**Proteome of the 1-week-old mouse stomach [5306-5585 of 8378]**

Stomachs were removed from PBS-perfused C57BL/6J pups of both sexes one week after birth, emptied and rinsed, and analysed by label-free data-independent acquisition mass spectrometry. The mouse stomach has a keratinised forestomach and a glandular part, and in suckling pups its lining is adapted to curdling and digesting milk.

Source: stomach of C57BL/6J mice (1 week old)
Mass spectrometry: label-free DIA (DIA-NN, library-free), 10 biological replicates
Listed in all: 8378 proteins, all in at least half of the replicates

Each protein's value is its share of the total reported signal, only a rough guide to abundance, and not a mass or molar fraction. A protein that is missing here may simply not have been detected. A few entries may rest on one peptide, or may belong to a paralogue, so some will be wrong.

Arnt (Aryl hydrocarbon receptor nuclear translocator): 8.9 ppm, seen in 9 of 10; Paqr5 (Membrane progestin receptor gamma): 8.9 ppm, seen in 9 of 10; Dnase2 (Deoxyribonuclease-2-alpha): 8.9 ppm; Magi2 (Membrane-associated guanylate kinase, WW and PDZ domain-containing protein 2): 8.9 ppm, seen in 7 of 10; Aif1l (Allograft inflammatory factor 1-like): 8.9 ppm; Q8VE95 (UPF0598 protein C8orf82 homolog): 8.9 ppm; Frmd5 (FERM domain-containing protein 5): 8.9 ppm; Sh2b1 (SH2B adapter protein 1): 8.9 ppm; C1qa (Complement C1q subcomponent subunit A): 8.9 ppm; Cdh2 (Cadherin-2): 8.9 ppm; Arb2a (Cotranscriptional regulator ARB2A): 8.9 ppm; Rbm28 (RNA-binding protein 28): 8.9 ppm; Cog3 (Conserved oligomeric Golgi complex subunit 3): 8.9 ppm; Rab30 (Ras-related protein Rab-30): 8.9 ppm; Guf1 (Translation factor Guf1, mitochondrial): 8.9 ppm; Wipf1 (WAS/WASL-interacting protein family member 1): 8.9 ppm, seen in 9 of 10; Dipk2a (Divergent protein kinase domain 2A): 8.9 ppm.
Nt5dc1 (5'-nucleotidase domain-containing protein 1): 8.9 ppm; Dimt1 (Dimethyladenosine transferase): 8.9 ppm; Fbxw8 (F-box/WD repeat-containing protein 8): 8.9 ppm; Trip13 (Pachytene checkpoint protein 2 homolog): 8.8 ppm; Otop3 (Proton channel OTOP3): 8.8 ppm; Virma (Protein virilizer homolog): 8.8 ppm; Tbl3 (Transducin beta-like protein 3): 8.8 ppm; Tmem161a (Transmembrane protein 161A): 8.8 ppm; Bloc1s2 (Biogenesis of lysosome-related organelles complex 1 subunit 2): 8.8 ppm, seen in 9 of 10; Mrps33 (Small ribosomal subunit protein mS33): 8.8 ppm; Ctu2 (Cytoplasmic tRNA 2-thiolation protein 2): 8.8 ppm; P10404 (MLV-related proviral Env polyprotein): 8.8 ppm; Ppef2 (Serine/threonine-protein phosphatase with EF-hands 2): 8.8 ppm, seen in 5 of 10; Gnl3 (Guanine nucleotide-binding protein-like 3): 8.8 ppm; Dok1 (Docking protein 1): 8.8 ppm; Txnrd2 (Thioredoxin reductase 2, mitochondrial): 8.8 ppm, seen in 9 of 10; Apaf1 (Apoptotic protease-activating factor 1): 8.8 ppm.
Echdc3 (Enoyl-CoA hydratase domain-containing protein 3, mitochondrial): 8.8 ppm; Lpcat2 (Lysophosphatidylcholine acyltransferase 2): 8.8 ppm; Castor1 (Cytosolic arginine sensor for mTORC1 subunit 1): 8.8 ppm; Mmp9 (Matrix metalloproteinase-9): 8.8 ppm, seen in 9 of 10; Phip (PH-interacting protein): 8.8 ppm; Reep4 (Receptor expression-enhancing protein 4): 8.8 ppm, seen in 9 of 10; Wwc2 (Protein WWC2): 8.8 ppm; Lsm14b (Protein LSM14 homolog B): 8.8 ppm; Ltbp1 (Latent-transforming growth factor beta-binding protein 1): 8.8 ppm; Nmnat3 (Nicotinamide/nicotinic acid mononucleotide adenylyltransferase 3): 8.8 ppm, seen in 9 of 10; Pcif1 (mRNA (2'-O-methyladenosine-N(6)-)-methyltransferase): 8.8 ppm; Arhgap24 (Rho GTPase-activating protein 24): 8.8 ppm; Atp11a (Phospholipid-transporting ATPase IH): 8.8 ppm; Ankzf1 (tRNA endonuclease ANKZF1): 8.8 ppm; Cdh6 (Cadherin-6): 8.7 ppm; Tbl1xr1 (F-box-like/WD repeat-containing protein TBL1XR1): 8.7 ppm; Heatr1 (HEAT repeat-containing protein 1): 8.7 ppm.
Mrpl20 (Large ribosomal subunit protein bL20m): 8.7 ppm; Cnot7 (CCR4-NOT transcription complex subunit 7): 8.7 ppm; Rpp25l (Ribonuclease P protein subunit p25-like protein): 8.7 ppm; Fkbp14 (Peptidyl-prolyl cis-trans isomerase FKBP14): 8.7 ppm; Sat2 (Thialysine N-epsilon-acetyltransferase): 8.7 ppm; Ppp6r2 (Serine/threonine-protein phosphatase 6 regulatory subunit 2): 8.7 ppm; Dym (Dymeclin): 8.7 ppm; Sirt5 (NAD-dependent protein deacylase sirtuin-5, mitochondrial): 8.7 ppm; Bst2 (Bone marrow stromal antigen 2): 8.7 ppm, seen in 9 of 10; Arhgap29 (Rho GTPase-activating protein 29): 8.7 ppm; Tead3 (Transcriptional enhancer factor TEF-5): 8.7 ppm; Vsig8 (V-set and immunoglobulin domain-containing protein 8): 8.7 ppm; Elovl1 (Very long chain fatty acid elongase 1): 8.7 ppm; Cybb (NADPH oxidase 2): 8.7 ppm, seen in 8 of 10; Zfand1 (AN1-type zinc finger protein 1): 8.7 ppm; Srbd1 (S1 RNA-binding domain-containing protein 1): 8.7 ppm; A4gnt (Alpha-1,4-N-acetylglucosaminyltransferase): 8.7 ppm.
Olr1 (Oxidized low-density lipoprotein receptor 1): 8.7 ppm, seen in 5 of 10; Lyar (Cell growth-regulating nucleolar protein): 8.7 ppm; Mios (GATOR2 complex protein MIOS): 8.7 ppm; Focad (Focadhesin): 8.7 ppm; Ddr2 (Discoidin domain-containing receptor 2): 8.7 ppm; Ints8 (Integrator complex subunit 8): 8.7 ppm; Sco2 (Protein SCO2 homolog, mitochondrial): 8.6 ppm; Lrp2bp (LRP2-binding protein): 8.6 ppm; B4galnt1 (Beta-1,4 N-acetylgalactosaminyltransferase 1): 8.6 ppm; Dnajb2 (DnaJ homolog subfamily B member 2): 8.6 ppm; Trp53i11 (Tumor protein p53-inducible protein 11): 8.6 ppm; Pkd2 (Polycystin-2): 8.6 ppm; Asap1 (Arf-GAP with SH3 domain, ANK repeat and PH domain-containing protein 1): 8.6 ppm; Ncaph (Condensin complex subunit 2): 8.6 ppm; Emilin3 (EMILIN-3): 8.6 ppm; Nr2f6 (Nuclear receptor subfamily 2 group F member 6): 8.6 ppm; Kbtbd11 (Kelch repeat and BTB domain-containing protein 11): 8.6 ppm.
Ndel1 (Nuclear distribution protein nudE-like 1): 8.6 ppm; Prepl (Prolyl endopeptidase-like): 8.6 ppm; Ifi204 (Interferon-activable protein 204): 8.6 ppm; Cd38 (ADP-ribosyl cyclase/cyclic ADP-ribose hydrolase 1): 8.6 ppm; Zfyve1 (Zinc finger FYVE domain-containing protein 1): 8.6 ppm; Tns2 (Tensin-2): 8.6 ppm; Gna14 (Guanine nucleotide-binding protein subunit alpha-14): 8.6 ppm; Tmem205 (Transmembrane protein 205): 8.6 ppm, seen in 5 of 10; Bod1 (Biorientation of chromosomes in cell division protein 1): 8.6 ppm; Rpap3 (RNA polymerase II-associated protein 3): 8.6 ppm; Capn13 (Calpain-13): 8.5 ppm; Tdrd3 (Tudor domain-containing protein 3): 8.5 ppm; Rprd1a (Regulation of nuclear pre-mRNA domain-containing protein 1A): 8.5 ppm; Srek1 (Splicing regulatory glutamine/lysine-rich protein 1): 8.5 ppm; Ephb4 (Ephrin type-B receptor 4): 8.5 ppm; Rpp38 (Ribonuclease P protein subunit p38): 8.5 ppm; Usf1 (Upstream stimulatory factor 1): 8.5 ppm.
Mff (Mitochondrial fission factor): 8.5 ppm; Tmem147 (BOS complex subunit TMEM147): 8.5 ppm; Nosip (Nitric oxide synthase-interacting protein): 8.5 ppm; Cfd (Complement factor D): 8.5 ppm; Sbno1 (Protein strawberry notch homolog 1): 8.5 ppm; Ring1 (E3 ubiquitin-protein ligase RING1): 8.5 ppm; Atp6v0a4 (V-type proton ATPase 116 kDa subunit a 4): 8.5 ppm; Cfap184 (Cilia- and flagella-associated protein 184): 8.5 ppm, seen in 9 of 10; Dido1 (Death-inducer obliterator 1): 8.5 ppm; Shroom2 (Protein Shroom2): 8.5 ppm; Selenop (Selenoprotein P): 8.5 ppm; Spg7 (Mitochondrial inner membrane m-AAA protease component paraplegin): 8.5 ppm; Sap30l (Histone deacetylase complex subunit SAP30L): 8.5 ppm, seen in 9 of 10; Pusl1 (tRNA pseudouridine synthase-like 1): 8.5 ppm; Baz2a (Bromodomain adjacent to zinc finger domain protein 2A): 8.5 ppm; Homer1 (Homer protein homolog 1): 8.5 ppm; Thoc7 (THO complex subunit 7 homolog): 8.5 ppm.
Nsa2 (Ribosome biogenesis protein NSA2 homolog): 8.5 ppm; Spon1 (Spondin-1): 8.5 ppm; Syf2 (Pre-mRNA-splicing factor SYF2): 8.4 ppm; Mrps21 (Small ribosomal subunit protein bS21m): 8.4 ppm; Fam76b (Protein FAM76B): 8.4 ppm; Inppl1 (Phosphatidylinositol 3,4,5-trisphosphate 5-phosphatase 2): 8.4 ppm; Mrtfb (Myocardin-related transcription factor B): 8.4 ppm; Scaf4 (SR-related and CTD-associated factor 4): 8.4 ppm; Polr1g (DNA-directed RNA polymerase I subunit RPA34): 8.4 ppm; Mrps14 (Small ribosomal subunit protein uS14m): 8.4 ppm; Armh3 (Armadillo-like helical domain-containing protein 3): 8.4 ppm; Kif3b (Kinesin-like protein KIF3B): 8.4 ppm; Cox16 (Cytochrome c oxidase assembly protein COX16 homolog, mitochondrial): 8.4 ppm; Qsox2 (Sulfhydryl oxidase 2): 8.4 ppm; Ripor1 (Rho family-interacting cell polarization regulator 1): 8.4 ppm; Lrrc7 (Leucine-rich repeat-containing protein 7): 8.4 ppm, seen in 5 of 10; Ipo11 (Importin-11): 8.4 ppm.
Gpc3 (Glypican-3): 8.4 ppm; Cdkn2c (Cyclin-dependent kinase 4 inhibitor C): 8.4 ppm; Prps1l1 (Ribose-phosphate diphosphokinase): 8.4 ppm, seen in 8 of 10; Mmp2 (72 kDa type IV collagenase): 8.4 ppm; Hsd17b14 (L-fucose dehydrogenase): 8.4 ppm; Reln (Reelin): 8.4 ppm, seen in 9 of 10; Pals1 (Protein PALS1): 8.4 ppm; Jmy (Junction-mediating and -regulatory protein): 8.3 ppm; Pnpla8 (Calcium-independent phospholipase A2-gamma): 8.3 ppm, seen in 9 of 10; Snta1 (Alpha-1-syntrophin): 8.3 ppm; Scamp5 (Secretory carrier-associated membrane protein 5): 8.3 ppm, seen in 6 of 10; Il1rap (Interleukin-1 receptor accessory protein): 8.3 ppm; Ints10 (Integrator complex subunit 10): 8.3 ppm; Ltc4s (Leukotriene C4 synthase): 8.3 ppm, seen in 9 of 10; Slc35c1 (GDP-fucose transporter 1): 8.3 ppm; Uqcc3 (Ubiquinol-cytochrome-c reductase complex assembly factor 3): 8.3 ppm, seen in 8 of 10; Tubgcp3 (Gamma-tubulin complex component 3): 8.3 ppm.
Slc1a4 (Neutral amino acid transporter A): 8.3 ppm; Rnf214 (RING finger protein 214): 8.3 ppm; Scoc (Short coiled-coil protein): 8.3 ppm; Slc39a10 (Zinc transporter ZIP10): 8.3 ppm; Ca9 (Carbonic anhydrase 9): 8.3 ppm, seen in 9 of 10; Pdgfrb (Platelet-derived growth factor receptor beta): 8.3 ppm; Gpam (Glycerol-3-phosphate acyltransferase 1, mitochondrial): 8.3 ppm; Chpt1 (Cholinephosphotransferase 1): 8.3 ppm, seen in 8 of 10; Qtrt1 (Queuine tRNA-ribosyltransferase catalytic subunit 1): 8.3 ppm; Otud6b (Deubiquitinase OTUD6B): 8.3 ppm; Afap1l2 (Actin filament-associated protein 1-like 2): 8.3 ppm; Psmd10 (26S proteasome non-ATPase regulatory subunit 10): 8.3 ppm; Fcgr2 (Low affinity immunoglobulin gamma Fc region receptor II): 8.3 ppm; Ppip5k2 (Inositol hexakisphosphate and diphosphoinositol-pentakisphosphate kinase 2): 8.3 ppm; Rab31 (Ras-related protein Rab-31): 8.3 ppm; Nabp2 (SOSS complex subunit B1): 8.3 ppm, seen in 9 of 10; Plac9 (Placenta-specific protein 9): 8.3 ppm.
Acaa1b (3-ketoacyl-CoA thiolase B, peroxisomal): 8.3 ppm; Serpina1a (Alpha-1-antitrypsin 1-1): 8.3 ppm, seen in 5 of 10; Hscb (Iron-sulfur cluster co-chaperone protein HscB): 8.3 ppm; Akap11 (A kinase (PRKA) anchor protein 11): 8.3 ppm; Urm1 (Ubiquitin-related modifier 1): 8.3 ppm, seen in 6 of 10; Kti12 (Protein KTI12 homolog): 8.3 ppm; Lamc2 (Laminin subunit gamma-2): 8.3 ppm; Hic1 (Hypermethylated in cancer 1 protein): 8.3 ppm; Ehd3 (EH domain-containing protein 3): 8.3 ppm; Asap3 (Arf-GAP with SH3 domain, ANK repeat and PH domain-containing protein 3): 8.3 ppm; Lrrc8a (Volume-regulated anion channel subunit LRRC8A): 8.3 ppm; Nvl (Nuclear valosin-containing protein-like): 8.2 ppm; Pet117 (Protein PET117 homolog, mitochondrial): 8.2 ppm, seen in 8 of 10; Phkb (Phosphorylase b kinase regulatory subunit beta): 8.2 ppm, seen in 9 of 10; Afg1l (AFG1-like ATPase): 8.2 ppm; Paxbp1 (PAX3- and PAX7-binding protein 1): 8.2 ppm; Dtx3l (E3 ubiquitin-protein ligase DTX3L): 8.2 ppm.
Oxsm (3-oxoacyl-[acyl-carrier-protein] synthase, mitochondrial): 8.2 ppm; Snx7 (Sorting nexin-7): 8.2 ppm; Me3 (NADP-dependent malic enzyme, mitochondrial): 8.2 ppm; Tia1 (Cytotoxic granule associated RNA binding protein TIA1): 8.2 ppm; Hdhd5 (Haloacid dehalogenase-like hydrolase domain-containing 5): 8.2 ppm; Amfr (E3 ubiquitin-protein ligase AMFR): 8.2 ppm; Frmd6 (FERM domain-containing protein 6): 8.2 ppm; Kctd10 (BTB/POZ domain-containing adapter for CUL3-mediated RhoA degradation protein 3): 8.2 ppm; Tfeb (Transcription factor EB): 8.2 ppm; Robo2 (Roundabout homolog 2): 8.2 ppm; Elmo3 (Engulfment and cell motility protein 3): 8.2 ppm; Akap13 (A-kinase anchor protein 13): 8.2 ppm; Dyrk1a (Dual specificity tyrosine-phosphorylation-regulated kinase 1A): 8.2 ppm; Gabpb1 (GA-binding protein subunit beta-1): 8.2 ppm; Ngef (Ephexin-1): 8.2 ppm; Ifi47 (GTP-binding protein): 8.2 ppm; Pigw (Glucosaminyl-phosphatidylinositol-acyltransferase PIGW): 8.2 ppm, seen in 6 of 10.
Ccdc134 (Coiled-coil domain-containing protein 134): 8.2 ppm; Gpsm1 (G-protein-signaling modulator 1): 8.2 ppm; Mgat5 (Alpha-1,6-mannosylglycoprotein 6-beta-N-acetylglucosaminyltransferase A): 8.2 ppm; Commd8 (COMM domain-containing protein 8): 8.2 ppm; 4932415D10Rik (RIKEN cDNA 4932415D10 gene): 8.2 ppm; Fam168a (Protein FAM168A): 8.2 ppm, seen in 9 of 10; Scarf2 (Scavenger receptor class F member 2): 8.2 ppm; Scarb1 (Scavenger receptor class B member 1): 8.2 ppm, seen in 7 of 10; Lsg1 (Large subunit GTPase 1 homolog): 8.1 ppm; Utp18 (U3 small nucleolar RNA-associated protein 18 homolog): 8.1 ppm; Nf1 (Neurofibromin): 8.1 ppm; Irf4 (Interferon regulatory factor 4): 8.1 ppm, seen in 8 of 10; Stxbp5 (Syntaxin-binding protein 5): 8.1 ppm; Atl1 (Atlastin-1): 8.1 ppm; Mvb12a (Multivesicular body subunit 12A): 8.1 ppm; Klk11 (Kallikrein-11): 8.1 ppm; Arhgef11 (Rho guanine nucleotide exchange factor (GEF) 11): 8.1 ppm.
Maea (E3 ubiquitin-protein transferase MAEA): 8.1 ppm; Nt5dc3 (5'-nucleotidase domain-containing protein 3): 8.1 ppm; Dock6 (Dedicator of cytokinesis protein 6): 8.1 ppm; Gspt2 (Eukaryotic peptide chain release factor GTP-binding subunit ERF3B): 8.1 ppm, seen in 8 of 10; Uhrf2 (E3 ubiquitin-protein ligase UHRF2): 8.1 ppm; Abca9 (ATP-binding cassette sub-family A member 9): 8.1 ppm; Cldn4 (Claudin-4): 8.1 ppm, seen in 9 of 10; Ppil3 (Peptidyl-prolyl cis-trans isomerase-like 3): 8.1 ppm; Tdg (G/T mismatch-specific thymine DNA glycosylase): 8.1 ppm, seen in 7 of 10; Mtif2 (Translation initiation factor IF-2, mitochondrial): 8.1 ppm; Plxna4 (Plexin-A4): 8.1 ppm; Ncor2 (Nuclear receptor corepressor 2): 8.1 ppm; Spin1 (Spindlin-1): 8.1 ppm; Cbs (Cystathionine beta-synthase): 8.1 ppm, seen in 7 of 10; Espn (Espin): 8.1 ppm, seen in 7 of 10; Gas7 (Growth arrest-specific protein 7): 8.1 ppm; Osbpl5 (Oxysterol-binding protein-related protein 5): 8.1 ppm.
Myo15b (Myosin XVB): 8.1 ppm, seen in 8 of 10; Irak4 (Interleukin-1 receptor-associated kinase 4): 8.1 ppm; Dennd2b (DENN domain-containing protein 2B): 8.1 ppm; Naa38 (N-alpha-acetyltransferase 38, NatC auxiliary subunit): 8.1 ppm; Cpn1 (Carboxypeptidase N catalytic chain): 8 ppm; Apoc3 (Apolipoprotein C-III): 8 ppm; Tspan3 (Tetraspanin-3): 8 ppm, seen in 5 of 10; Pik3ca (Phosphatidylinositol 4,5-bisphosphate 3-kinase catalytic subunit alpha isoform): 8 ppm; Casp2 (Caspase-2): 8 ppm; Mycbp2 (E3 ubiquitin-protein ligase MYCBP2): 8 ppm; Slc25a46 (Mitochondrial outer membrane protein SLC25A46): 8 ppm; Nemp1 (Nuclear envelope integral membrane protein 1): 8 ppm; Tmem70 (Transmembrane protein 70, mitochondrial): 8 ppm, seen in 7 of 10; Gng4 (Guanine nucleotide-binding protein G(I)/G(S)/G(O) subunit gamma-4): 8 ppm; Mroh1 (Maestro heat-like repeat-containing protein family member 1): 8 ppm; Tsc22d2 (TSC22 domain family protein 2): 8 ppm; Mrpl27 (Large ribosomal subunit protein bL27m): 8 ppm.
Extl2 (Exostosin-like 2): 8 ppm, seen in 9 of 10; Ptprg (Receptor-type tyrosine-protein phosphatase gamma): 8 ppm; Serpina3m (Serine protease inhibitor A3M): 8 ppm; Chgb (Secretogranin-1): 8 ppm, seen in 9 of 10; Ctbs (Di-N-acetylchitobiase): 8 ppm; Abhd4 ((Lyso)-N-acylphosphatidylethanolamine lipase): 8 ppm; Kprp (Keratinocyte proline-rich protein): 8 ppm; Calcrl (Calcitonin gene-related peptide type 1 receptor): 8 ppm; Sgsh (Heparan N-sulfatase): 8 ppm; Terf2ip (Telomeric repeat-binding factor 2-interacting protein 1): 8 ppm; Tyw1 (S-adenosyl-L-methionine-dependent tRNA 4-demethylwyosine synthase TYW1): 8 ppm; Arhgef18 (Rho guanine nucleotide exchange factor 18): 8 ppm; Coro2b (Coronin-2B): 8 ppm; Sdf2 (Stromal cell-derived factor 2): 7.9 ppm; Fbxo6 (F-box only protein 6): 7.9 ppm; Hpf1 (Histone PARylation factor 1): 7.9 ppm; Ppp1r14b (Protein phosphatase 1 regulatory subunit 14B): 7.9 ppm.
Ubr2 (E3 ubiquitin-protein ligase UBR2): 7.9 ppm; Dock8 (Dedicator of cytokinesis protein 8): 7.9 ppm; Cox15 (Heme A synthase COX15): 7.9 ppm; Bcl10 (B-cell lymphoma/leukemia 10): 7.9 ppm; Pold2 (DNA polymerase delta subunit 2): 7.9 ppm; Mettl16 (RNA N(6)-adenosine-methyltransferase METTL16): 7.9 ppm; Cnfn (Cornifelin): 7.9 ppm; Antkmt (Adenine nucleotide translocase lysine N-methyltransferase): 7.9 ppm.